Splicing factor 3B subunit 2 (SF3B2) in Sus scrofa

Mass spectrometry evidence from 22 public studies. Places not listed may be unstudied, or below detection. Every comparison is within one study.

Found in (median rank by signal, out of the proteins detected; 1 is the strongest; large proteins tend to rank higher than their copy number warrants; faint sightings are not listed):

- endometrium [#360 of 5100 (1 study)]
- peripheral blood mononuclear cells [#370 of 2800 (1 study)]
- pancreatic ductal organoids [#640 of 8300 (1 study)]
- IPEC-J2 cells [#390 of 2000 (1 study)]
- anterior pituitary cells [#700 of 6400 (1 study)]
- IPEC-J2 cells (Sus scrofa with Salmonella enterica) [#410 of 2100 (1 study)]
- airway leukocytes [#470 of 2400 (1 study)]
- granulosa cells [#740 of 3700 (2 studies, 420 to 1100)]
- cecum [#780 of 3500 (1 study)]
- pancreas [#1200 of 6500 (2 studies, 1100 to 1200)]
- lung [#1000 of 4600 (1 study)]
- lung lower lobe [#980 of 3200 (1 study)]
- lung upper lobe [#940 of 2900 (1 study)]
- right atrium [#1400 of 5200 (1 study)]
- lung [#1300 of 4200 (2 studies, 600 to 2000)]
- right ventricle [#1400 of 5000 (1 study)]
- left atrium [#1400 of 5200 (1 study)]
- liver [#1500 of 5600 (1 study)]
- left ventricle [#1500 of 5000 (1 study)]
- kidney [#1200 of 3300 (1 study)]
- proximal colon [#1300 of 3500 (1 study)]
- ileum [#1300 of 3300 (1 study)]
- glomerulus [#890 of 1400 (1 study)]
- longissimus dorsi muscle [#1900 of 5100 (1 study)]
- distal colon [#1600 of 3200 (1 study)]
- skeletal muscle [#1700 of 3000 (1 study)]
- duodenum [#1800 of 3500 (1 study)]
- stomach fundus [#1600 of 2400 (1 study)]
- cerebral cortex [#2600 of 4600 (1 study)]
- jejunum [#2300 of 3500 (1 study)]
- caudate nucleus [#3200 of 5100 (1 study)]

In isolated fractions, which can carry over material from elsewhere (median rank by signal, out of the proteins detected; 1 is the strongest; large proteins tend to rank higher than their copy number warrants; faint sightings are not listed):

- breast, decellularized extracellular matrix [#110 of 1300 (1 study)]

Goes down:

- longissimus dorsi muscle of large-body Lijiang pigs; 6 months vs 0 months old, large-body Lijiang pigs: 1.9× (n=3)